**Homo sapiens TMEM238 (Transmembrane protein 238)**

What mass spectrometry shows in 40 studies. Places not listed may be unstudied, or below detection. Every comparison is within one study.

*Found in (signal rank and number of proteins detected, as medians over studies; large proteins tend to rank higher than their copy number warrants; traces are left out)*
* LS174T cells | #1200 of 6000 (1 study)
* intestine | #1000 of 2600 (1 study)
* colon goblet cells | #1700 of 6800 (1 study)
* KM12C cells | #2400 of 6800 (1 study)
* transplanted colon organoids | #2500 of 6700 (1 study)
* SW1463 cells | #2900 of 8600 (1 study)
* rectal cancer | #2000 of 4000 (1 study)
* colorectal adenoma | #2500 of 5200 (2 studies, 2100 to 2900)
* pancreas | #2800 of 6200 (1 study)
* prostate cancer organoids | #3100 of 7100 (1 study)
* KM12SM cells | #3100 of 6700 (1 study)
* colon organoids | #3300 of 7500 (1 study)
* LNCaP cells | #3500 of 7700 (2 studies, 2800 to 4300)
* colon mucosa | #2800 of 4200 (1 study)
* liver | #3100 of 5200 (2 studies, 3100 to 3200)
* OE33 cells | #3500 of 5500 (1 study)
* HT-29 cells | #4700 of 9400 (2 studies, 3800 to 5500)
* breast tumor | #3700 of 5800 (2 studies, 3200 to 4200)
* hepatocytes | #3500 of 5100 (1 study)
* Calu-3 cells | #4300 of 7400 (2 studies, 3900 to 4800)
* A431 cells | #4500 of 8000 (2 studies, 4400 to 4700)
* MCF-7 cells | #4600 of 7800 (3 studies, 4400 to 4700)
* enteroids | #4100 of 6300 (1 study)
* intestinal organoid monolayers (Homo sapiens with microbial community) | #4100 of 6300 (1 study)
* colorectal tumor | #5300 of 10000 (1 study)
* NCI-H660 cells | #5300 of 9500 (1 study)
* LNCaP AI cells | #4700 of 6700 (1 study)
* Ishikawa cells | #4700 of 6800 (1 study)
* TT cells | #5200 of 8100 (1 study)
* LS180 cells | #6600 of 11000 (1 study)
* ovarian tumor | #6200 of 8900 (1 study)
* MDA-MB-468 cells | #7500 of 11000 (1 study)

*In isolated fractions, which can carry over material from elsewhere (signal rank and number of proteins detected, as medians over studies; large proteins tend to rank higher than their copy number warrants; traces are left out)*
* amniotic fluid, extracellular vesicles | #990 of 3400 (1 study)

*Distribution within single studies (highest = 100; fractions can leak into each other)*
* upper aerodigestive tract cancer cell lines 100, breast cancer cell lines 68, pancreas cancer cell lines 67, large intestine cancer cell lines 66, down to lung cancer cell lines 48

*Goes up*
* human 22Rv1 prostate cancer cells vs human RWPE-1 benign prostate epithelial cells | 22Rv1 prostate cancer cells vs benign RWPE-1 cells, both in MEM | 2.6× (n=3)
* differentiated epithelial cells of human colon organoids grown in vitro vs stem cells of human colon organoids grown in vitro | differentiated cells vs stem cells | 1.7× (n=3)
* human LNCaP prostate cancer cells vs human RWPE-1 benign prostate epithelial cells | LNCaP prostate cancer cells vs benign RWPE-1 cells, both in MEM | 3× (n=3)
* human MCF7 breast cancer cells | STARD7 shRNA knockdown vs control shRNA | 1.7× (n=3)
* human OCI-Ly18 diffuse large B cell lymphoma cells | DOT1L inhibitor plus EZH2 inhibitor vs DMSO | 1.7× (n=4)
* human SU-DHL-6 diffuse large B cell lymphoma cells | EZH2 inhibitor vs DMSO | 1.7× (n=4)
* human SU-DHL-6 diffuse large B cell lymphoma cells | DOT1L inhibitor plus EZH2 inhibitor vs DMSO | 1.8× (n=4)

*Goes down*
* human Calu-3 cells | SARS-CoV-2 infection (24 h) vs mock | 1.5× (n=3)
* human HT-29 colorectal adenocarcinoma cells | 25 µM mitragynine (24 h) vs DMSO vehicle | 2.2× (n=5)
* human HT-29 colorectal adenocarcinoma cells | 50 µM mitragynine (24 h) vs DMSO vehicle | quantified only in vehicle control (n=5)

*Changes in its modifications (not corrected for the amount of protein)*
* S124 phosphorylation (C9JI98): human BT-474 cells | 10% serum (10 min) vs untreated | 3.2× lower (n=4)
* S124 phosphorylation (C9JI98): human ML-1 cells | 10% serum (10 min) vs untreated | 2.8× higher (n=4)
* S154 phosphorylation (C9JI98): human HaCaT cells | 10% serum (10 min) vs untreated | 2.7× lower (n=4)